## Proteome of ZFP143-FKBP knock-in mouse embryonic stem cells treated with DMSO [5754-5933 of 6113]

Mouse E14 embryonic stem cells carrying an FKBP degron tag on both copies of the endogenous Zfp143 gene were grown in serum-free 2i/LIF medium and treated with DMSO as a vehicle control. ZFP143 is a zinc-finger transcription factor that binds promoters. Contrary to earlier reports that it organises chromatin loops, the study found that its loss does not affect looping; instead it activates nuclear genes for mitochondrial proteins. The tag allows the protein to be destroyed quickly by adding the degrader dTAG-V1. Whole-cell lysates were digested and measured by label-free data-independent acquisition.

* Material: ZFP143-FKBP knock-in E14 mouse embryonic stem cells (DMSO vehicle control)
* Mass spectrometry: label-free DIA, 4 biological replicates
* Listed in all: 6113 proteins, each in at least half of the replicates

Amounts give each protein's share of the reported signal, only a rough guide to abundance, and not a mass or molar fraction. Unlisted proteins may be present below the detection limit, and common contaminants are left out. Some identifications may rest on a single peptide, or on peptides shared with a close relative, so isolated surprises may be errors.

| Rank | Gene | Protein id | Description | Share (ppm) | Detected in |
| --- | --- | --- | --- | --- | --- |
| 5754 | Hsf2 | P38533 | Heat shock factor protein 2 | 1.6 | 4/4 |
| 5755 | Tmem131l | Q3U3D7 | Transmembrane protein 131-like | 1.6 | 4/4 |
| 5756 | Ccne1 | Q61457 | G1/S-specific cyclin-E1 | 1.6 | 4/4 |
| 5757 | Aida | Q8C4Q6 | Axin interactor, dorsalization-associated protein | 1.6 | 4/4 |
| 5758 | Ston2 | Q8BZ60 | Stonin-2 | 1.6 | 4/4 |
| 5759 | Ric1 | Q69ZJ7 | Guanine nucleotide exchange factor subunit RIC1 | 1.6 | 3/4 |
| 5760 | Znf22 | Q9ERU3 | Zinc finger protein 22 | 1.6 | 4/4 |
| 5761 | Neil2 | Q6R2P8 | Endonuclease 8-like 2 | 1.6 | 4/4 |
| 5762 | Lin28b/Lin28a | Q45KJ6 | Protein lin-28 homolog B | 1.6 | 4/4 |
| 5763 | Kif5a/Kif5b | P33175 | Kinesin heavy chain isoform 5A | 1.6 | 3/4 |
| 5764 | Donson | Q9QXP4 | Protein downstream neighbor of Son | 1.6 | 4/4 |
| 5765 | Rilpl1 | Q9JJC6 | RILP-like protein 1 | 1.6 | 4/4 |
| 5766 | Cep20 | Q9CZS3 | Centrosomal protein 20 | 1.6 | 4/4 |
| 5767 | Rabl2 | E9Q9D5 | Rab-like protein 2A | 1.6 | 4/4 |
| 5768 | Ntn1 | O09118 | Netrin-1 | 1.5 | 4/4 |
| 5769 | Rpgrip1l | Q8CG73 | Protein fantom | 1.5 | 4/4 |
| 5770 | Prdm15 | E9Q8T2 | PR domain zinc finger protein 15 | 1.5 | 4/4 |
| 5771 | Ercc5 | P35689 | DNA excision repair protein ERCC-5 | 1.5 | 4/4 |
| 5772 | Zbtb7a | O88939 | Zinc finger and BTB domain-containing protein 7A | 1.5 | 4/4 |
| 5773 | Usp45 | Q8K387 | Ubiquitin carboxyl-terminal hydrolase 45 | 1.5 | 4/4 |
| 5774 | Arl6 | O88848 | ADP-ribosylation factor-like protein 6 | 1.5 | 4/4 |
| 5775 | Trerf1 | Q8BXJ2 | Transcriptional-regulating factor 1 | 1.5 | 4/4 |
| 5776 | Pcmtd2 | Q8BHD8 | Protein-L-isoaspartate O-methyltransferase domain-containing protein 2 | 1.5 | 4/4 |
| 5777 | Mif4gd | Q3UBZ5 | MIF4G domain-containing protein | 1.5 | 4/4 |
| 5778 | Chid1 | Q922Q9 | Chitinase domain-containing protein 1 | 1.5 | 4/4 |
| 5779 | Hip1r | Q9JKY5 | Huntingtin-interacting protein 1-related protein | 1.5 | 4/4 |
| 5780 | Ptdss2 | Q9Z1X2 | Phosphatidylserine synthase 2 | 1.5 | 3/4 |
| 5781 | Nme6 | O88425 | Nucleoside diphosphate kinase 6 | 1.5 | 4/4 |
| 5782 | Usp11 | Q99K46 | Ubiquitin carboxyl-terminal hydrolase 11 | 1.5 | 4/4 |
| 5783 | Spred3 | Q6P6N5 | Sprouty-related, EVH1 domain-containing protein 3 | 1.5 | 3/4 |
| 5784 | Cers4 | Q9D6J1 | Ceramide synthase 4 | 1.5 | 4/4 |
| 5785 | Map3k4 | O08648 | Mitogen-activated protein kinase kinase kinase 4 | 1.5 | 4/4 |
| 5786 | Siae | P70665 | Sialate O-acetylesterase | 1.5 | 3/4 |
| 5787 | Homer1 | Q9Z2Y3 | Homer protein homolog 1 | 1.5 | 3/4 |
| 5788 | Rps6ka4 | Q9Z2B9 | Ribosomal protein S6 kinase alpha-4 | 1.5 | 4/4 |
| 5789 | Dhdh | Q9DBB8 | Trans-1,2-dihydrobenzene-1,2-diol dehydrogenase | 1.5 | 4/4 |
| 5790 | Agap1 | Q8BXK8 | Arf-GAP with GTPase, ANK repeat and PH domain-containing protein 1 | 1.5 | 2/4 |
| 5791 | Cep135 | Q6P5D4 | Centrosomal protein of 135 kDa | 1.5 | 4/4 |
| 5792 | Usp3 | Q91W36 | Ubiquitin carboxyl-terminal hydrolase 3 | 1.5 | 4/4 |
| 5793 | Slc1a4 | O35874 | Neutral amino acid transporter A | 1.5 | 4/4 |
| 5794 | Zfp59 | P16373 | Zinc finger protein 59 | 1.5 | 4/4 |
| 5795 | Ndufa11 | Q9D8B4 | NADH dehydrogenase [ubiquinone] 1 alpha subcomplex subunit 11 | 1.4 | 3/4 |
| 5796 | Tspyl1 | O88852 | Testis-specific Y-encoded-like protein 1 | 1.4 | 4/4 |
| 5797 | Rpp25l | Q99JH1 | Ribonuclease P protein subunit p25-like protein | 1.4 | 3/4 |
| 5798 | Hsd17b7 | O88736 | 3-keto-steroid reductase/17-beta-hydroxysteroid dehydrogenase 7 | 1.4 | 3/4 |
| 5799 | Selenow | P63300 | Selenoprotein W | 1.4 | 4/4 |
| 5800 | Rab3ip | Q68EF0 | Rab-3A-interacting protein | 1.4 | 4/4 |
| 5801 | Bahd1 | Q497V6 | Bromo adjacent homology domain-containing 1 protein | 1.4 | 4/4 |
| 5802 | Zbtb48 | Q1H9T6 | Zinc finger and BTB domain-containing protein 48 | 1.4 | 4/4 |
| 5803 | Ddx55 | Q6ZPL9 | ATP-dependent RNA helicase DDX55 | 1.4 | 4/4 |
| 5804 | Rai1 | Q61818 | Retinoic acid-induced protein 1 | 1.4 | 4/4 |
| 5805 | Tnfrsf21 | Q9EPU5 | Tumor necrosis factor receptor superfamily member 21 | 1.4 | 4/4 |
| 5806 | Rnf17 | Q99MV7 | RING finger protein 17 | 1.4 | 3/4 |
| 5807 | Gmfg | Q9ERL7 | Glia maturation factor gamma | 1.4 | 4/4 |
| 5808 | Crabp2/Crabp1 | P22935 | Cellular retinoic acid-binding protein 2 | 1.4 | 4/4 |
| 5809 | Rtkn2 | Q14B46 | Rhotekin-2 | 1.4 | 3/4 |
| 5810 | Shank3 | Q4ACU6 | SH3 and multiple ankyrin repeat domains protein 3 | 1.4 | 4/4 |
| 5811 | Tyro3 | P55144 | Tyrosine-protein kinase receptor TYRO3 | 1.4 | 4/4 |
| 5812 | Fahd1 | Q8R0F8 | Oxaloacetate tautomerase FAHD1, mitochondrial | 1.4 | 4/4 |
| 5813 | Armcx2 | Q6A058 | Armadillo repeat-containing X-linked protein 2 | 1.4 | 4/4 |
| 5814 | Cbx6 | Q9DBY5 | Chromobox protein homolog 6 | 1.4 | 4/4 |
| 5815 | Rap2a | Q80ZJ1 | Ras-related protein Rap-2a | 1.4 | 4/4 |
| 5816 | Elof1 | P60003 | Transcription elongation factor 1 homolog | 1.4 | 4/4 |
| 5817 | Rps6ka6 | Q7TPS0 | Ribosomal protein S6 kinase alpha-6 | 1.4 | 4/4 |
| 5818 | Selenbp1/Selenbp2 | P17563 | Methanethiol oxidase | 1.3 | 3/4 |
| 5819 | Atrip | Q8BMG1 | ATR-interacting protein | 1.3 | 4/4 |
| 5820 | Usp30 | Q3UN04 | Ubiquitin carboxyl-terminal hydrolase 30 | 1.3 | 4/4 |
| 5821 | Alg9 | Q8VDI9 | Alpha-1,2-mannosyltransferase ALG9 | 1.3 | 3/4 |
| 5822 | Ubb/Ubc | P0CG49 | Polyubiquitin-B | 1.3 | 3/4 |
| 5823 | Lztr1 | Q9CQ33 | Leucine-zipper-like transcriptional regulator 1 | 1.3 | 4/4 |
| 5824 | Tppp3 | Q9CRB6 | Tubulin polymerization-promoting protein family member 3 | 1.3 | 2/4 |
| 5825 | Brms1 | Q99N20 | Breast cancer metastasis-suppressor 1 homolog | 1.3 | 4/4 |
| 5826 | Pigs/Dhx58 | Q6PD26 | GPI-anchor transamidase component PIGS | 1.3 | 4/4 |
| 5827 | Irak1 | Q62406 | Interleukin-1 receptor-associated kinase 1 | 1.3 | 3/4 |
| 5828 | Dmgdh | Q9DBT9 | Dimethylglycine dehydrogenase, mitochondrial | 1.3 | 2/4 |
| 5829 | Tmcc1 | Q69ZZ6 | Transmembrane and coiled-coil domains protein 1 | 1.3 | 4/4 |
| 5830 | Zscan4d | A7KBS4 | Zinc finger and SCAN domain containing protein 4D | 1.3 | 3/4 |
| 5831 | Nupr1 | Q9WTK0 | Nuclear protein 1 | 1.3 | 4/4 |
| 5832 | Zscan20 | B2KFW1 | Zinc finger and SCAN domain-containing protein 20 | 1.3 | 4/4 |
| 5833 | Dtna | Q9D2N4 | Dystrobrevin alpha | 1.3 | 4/4 |
| 5834 | Tgoln1 | Q62313 | Trans-Golgi network integral membrane protein 1 | 1.3 | 4/4 |
| 5835 | Cep152 | A2AUM9 | Centrosomal protein of 152 kDa | 1.3 | 4/4 |
| 5836 | Mcoln1 | Q99J21 | Mucolipin-1 | 1.3 | 3/4 |
| 5837 | Trmu | Q9DAT5 | Mitochondrial tRNA-specific 2-thiouridylase 1 | 1.3 | 4/4 |
| 5838 | Rpp21 | Q8R040 | Ribonuclease P protein subunit p21 | 1.2 | 3/4 |
| 5839 | Nudt17 | Q9CWD3 | m7GpppN-mRNA hydrolase NUDT17 | 1.2 | 4/4 |
| 5840 | Tpbg | Q9Z0L0 | Trophoblast glycoprotein | 1.2 | 4/4 |
| 5841 | Secisbp2l | Q6A098 | Selenocysteine insertion sequence-binding protein 2-like | 1.2 | 4/4 |
| 5842 | Atp9b | P98195 | Probable phospholipid-transporting ATPase IIB | 1.2 | 4/4 |
| 5843 | Med28 | Q920D3 | Mediator of RNA polymerase II transcription subunit 28 | 1.2 | 3/4 |
| 5844 | Ablim2 | Q8BL65 | Actin-binding LIM protein 2 | 1.2 | 3/4 |
| 5845 | Trim37 | Q6PCX9 | E3 ubiquitin-protein ligase TRIM37 | 1.2 | 4/4 |
| 5846 | Tbc1d5 | Q80XQ2 | TBC1 domain family member 5 | 1.2 | 3/4 |
| 5847 | Ubxn2a | Q99KJ0 | UBX domain-containing protein 2A | 1.2 | 4/4 |
| 5848 | Mapk9 | Q9WTU6 | Mitogen-activated protein kinase 9 | 1.2 | 3/4 |
| 5849 | Tdp1 | Q8BJ37 | Tyrosyl-DNA phosphodiesterase 1 | 1.2 | 4/4 |
| 5850 | Recql | Q9Z129 | ATP-dependent DNA helicase Q1 | 1.2 | 4/4 |
| 5851 | Gk5 | Q8BX05 | Glycerol kinase 5 | 1.2 | 4/4 |
| 5852 | Cept1 | Q8BGS7 | Choline/ethanolaminephosphotransferase 1 | 1.2 | 4/4 |
| 5853 | Epb41l4b | Q9JMC8 | Band 4.1-like protein 4B | 1.2 | 4/4 |
| 5854 | Tm9sf3 | Q9ET30 | Transmembrane 9 superfamily member 3 | 1.2 | 4/4 |
| 5855 | Mettl6 | Q8BVH9 | tRNA N(3)-cytidine methyltransferase METTL6 | 1.2 | 4/4 |
| 5856 | Rnf111 | Q99ML9 | E3 ubiquitin-protein ligase Arkadia | 1.2 | 4/4 |
| 5857 | Baz1a | O88379 | Bromodomain adjacent to zinc finger domain protein 1A | 1.2 | 4/4 |
| 5858 | Fndc3b | Q6NWW9 | Fibronectin type III domain-containing protein 3B | 1.2 | 4/4 |
| 5859 | Rhbdf2 | Q80WQ6 | Inactive rhomboid protein 2 | 1.2 | 4/4 |
| 5860 | Apba3 | O88888 | Amyloid-beta A4 precursor protein-binding family A member 3 | 1.2 | 2/4 |
| 5861 | Adarb1 | Q91ZS8 | Double-stranded RNA-specific editase 1 | 1.1 | 4/4 |
| 5862 | Znf704 | Q9ERQ3 | Zinc finger protein 704 | 1.1 | 4/4 |
| 5863 | Eaf1 | Q9D4C5 | ELL-associated factor 1 | 1.1 | 3/4 |
| 5864 | Sbno2 | Q7TNB8 | Protein strawberry notch homolog 2 | 1.1 | 3/4 |
| 5865 | Etv3 | Q8R4Z4 | ETS translocation variant 3 | 1.1 | 4/4 |
| 5866 | Btbd10 | Q80X66 | BTB/POZ domain-containing protein 10 | 1.1 | 4/4 |
| 5867 | Trim56 | Q80VI1 | E3 ubiquitin-protein ligase TRIM56 | 1.1 | 3/4 |
| 5868 | Ing1 | Q9QXV3 | Inhibitor of growth protein 1 | 1.1 | 4/4 |
| 5869 | Rnf13 | O54965 | E3 ubiquitin-protein ligase RNF13 | 1.1 | 4/4 |
| 5870 | Tstd2 | Q3U269 | Thiosulfate sulfurtransferase/rhodanese-like domain-containing protein 2 | 1.1 | 4/4 |
| 5871 | Mis18a | Q9CZJ6 | Protein Mis18-alpha | 1.1 | 4/4 |
| 5872 | Rasgrp2 | Q9QUG9 | RAS guanyl-releasing protein 2 | 1.1 | 4/4 |
| 5873 | Eya3 | P97480 | Protein phosphatase EYA3 | 1.1 | 3/4 |
| 5874 | Msi2 | Q920Q6 | RNA-binding protein Musashi homolog 2 | 1.1 | 3/4 |
| 5875 | Serhl | Q9EPB5 | Serine hydrolase-like protein | 1.1 | 2/4 |
| 5876 | Setdb2 | Q8C267 | Histone-lysine N-methyltransferase SETDB2 | 1.1 | 4/4 |
| 5877 | Msantd3 | Q9CR78 | Myb/SANT-like DNA-binding domain-containing protein 3 | 1.1 | 4/4 |
| 5878 | Cgn | P59242 | Cingulin | 1.1 | 4/4 |
| 5879 | Myh3/Myh6 | P13541 | Myosin-3 | 1.1 | 3/4 |
| 5880 | Cdc42bpg | Q80UW5 | Serine/threonine-protein kinase MRCK gamma | 1.1 | 4/4 |
| 5881 | Trafd1 | Q3UDK1 | TRAF-type zinc finger domain-containing protein 1 | 1.1 | 4/4 |
| 5882 | Nfat5 | Q9WV30 | Nuclear factor of activated T-cells 5 | 1.1 | 4/4 |
| 5883 | Spint1 | Q9R097 | Kunitz-type protease inhibitor 1 | 1.1 | 4/4 |
| 5884 | Tiam1 | Q60610 | Rho guanine nucleotide exchange factor TIAM1 | 1 | 3/4 |
| 5885 | Helq | Q2VPA6 | Helicase POLQ-like | 1 | 4/4 |
| 5886 | Foxred1 | Q3TQB2 | FAD-dependent oxidoreductase domain-containing protein 1 | 1 | 4/4 |
| 5887 | Kank4 | Q6P9J5 | KN motif and ankyrin repeat domain-containing protein 4 | 1 | 4/4 |
| 5888 | Cbln4 | Q8BME9 | Cerebellin-4 | 1 | 2/4 |
| 5889 | Nmi | O35309 | N-myc-interactor | 1 | 2/4 |
| 5890 | Arv1 | Q9D0U9 | Protein ARV1 | 1 | 4/4 |
| 5891 | Ift20 | Q61025 | Intraflagellar transport protein 20 homolog | 1 | 3/4 |
| 5892 | Hsdl1 | Q8BTX9 | Inactive hydroxysteroid dehydrogenase-like protein 1 | 1 | 4/4 |
| 5893 | Rap1gap | A2ALS5 | Rap1 GTPase-activating protein 1 | 1 | 4/4 |
| 5894 | Galns | Q571E4 | N-acetylgalactosamine-6-sulfatase | 1 | 4/4 |
| 5895 | Ercc6 | F8VPZ5 | DNA excision repair protein ERCC-6 | 0.99 | 3/4 |
| 5896 | Pde6c | Q91ZQ1 | Cone cGMP-specific 3',5'-cyclic phosphodiesterase subunit alpha' | 0.99 | 4/4 |
| 5897 | Tigd2 | Q0VBL1 | Tigger transposable element-derived protein 2 | 0.99 | 4/4 |
| 5898 | Znf276 | Q8CE64 | Zinc finger protein 276 | 0.98 | 4/4 |
| 5899 | Stk11 | Q9WTK7 | Serine/threonine-protein kinase STK11 | 0.98 | 4/4 |
| 5900 | Ccdc71 | Q8VEG0 | Coiled-coil domain-containing protein 71 | 0.98 | 4/4 |
| 5901 | Htr1b | P28334 | 5-hydroxytryptamine receptor 1B | 0.98 | 4/4 |
| 5902 | Fam222b | Q6P539 | Protein FAM222B | 0.97 | 4/4 |
| 5903 | Slc22a27 | Q76M72 | Solute carrier family 22 member 27 | 0.97 | 4/4 |
| 5904 | Alpk3 | Q924C5 | Alpha-protein kinase 3 | 0.96 | 4/4 |
| 5905 | Hus1 | Q8BQY8 | Checkpoint protein HUS1 | 0.96 | 4/4 |
| 5906 | Dcaf15 | Q6PFH3 | DDB1- and CUL4-associated factor 15 | 0.96 | 4/4 |
| 5907 | Leng1 | Q9DB98 | Leukocyte receptor cluster member 1 homolog | 0.95 | 4/4 |
| 5908 | Cnot7 | Q60809 | CCR4-NOT transcription complex subunit 7 | 0.94 | 4/4 |
| 5909 | Pyurf | Q9D1C3 | Protein preY, mitochondrial | 0.93 | 3/4 |
| 5910 | Ripor1 | Q68FE6 | Rho family-interacting cell polarization regulator 1 | 0.93 | 3/4 |
| 5911 | Clcc1 | Q99LI2 | Chloride channel CLIC-like protein 1 | 0.93 | 4/4 |
| 5912 | Plcd1 | Q8R3B1 | 1-phosphatidylinositol 4,5-bisphosphate phosphodiesterase delta-1 | 0.93 | 3/4 |
| 5913 | Mier2 | Q3U3N0 | Mesoderm induction early response protein 2 | 0.93 | 3/4 |
| 5914 | Wnk3 | Q80XP9 | Serine/threonine-protein kinase WNK3 | 0.93 | 4/4 |
| 5915 | Atf6b | O35451 | Cyclic AMP-dependent transcription factor ATF-6 beta | 0.92 | 4/4 |
| 5916 | Tmem51 | Q99LG1 | Transmembrane protein 51 | 0.92 | 3/4 |
| 5917 | Atg13 | Q91YI1 | Autophagy-related protein 13 | 0.91 | 4/4 |
| 5918 | Ano6 | Q6P9J9 | Anoctamin-6 | 0.9 | 3/4 |
| 5919 | Phlpp1 | Q8CHE4 | PH domain leucine-rich repeat-containing protein phosphatase 1 | 0.9 | 4/4 |
| 5920 | Odr4 | Q4PJX1 | Protein odr-4 homolog | 0.9 | 4/4 |
| 5921 | Cr1l | Q64735 | Complement component receptor 1-like protein | 0.9 | 4/4 |
| 5922 | Yaf2 | Q99LW6 | YY1-associated factor 2 | 0.89 | 4/4 |
| 5923 | Madd | Q80U28 | MAP kinase-activating death domain protein | 0.89 | 4/4 |
| 5924 | Clk1 | P22518 | Dual specificity protein kinase CLK1 | 0.88 | 3/4 |
| 5925 | Pabir2 | Q6NZE7 | PABIR family member 2 | 0.88 | 4/4 |
| 5926 | Ccdc90b | Q8C3X2 | Coiled-coil domain-containing protein 90B, mitochondrial | 0.88 | 2/4 |
| 5927 | Capn2 | O08529 | Calpain-2 catalytic subunit | 0.88 | 2/4 |
| 5928 | Hbp1 | Q8R316 | HMG box-containing protein 1 | 0.87 | 4/4 |
| 5929 | Ccsap | Q8QZT2 | Centriole, cilia and spindle-associated protein | 0.87 | 2/4 |
| 5930 | Ccm2 | Q8K2Y9 | Cerebral cavernous malformations protein 2 homolog | 0.87 | 4/4 |
| 5931 | Srxn1 | Q9D975 | Sulfiredoxin-1 | 0.86 | 4/4 |
| 5932 | Ccdc8 | D3YZV8 | Coiled-coil domain-containing protein 8 homolog | 0.86 | 4/4 |
| 5933 | Rgl2 | Q61193 | Ral guanine nucleotide dissociation stimulator-like 2 | 0.85 | 4/4 |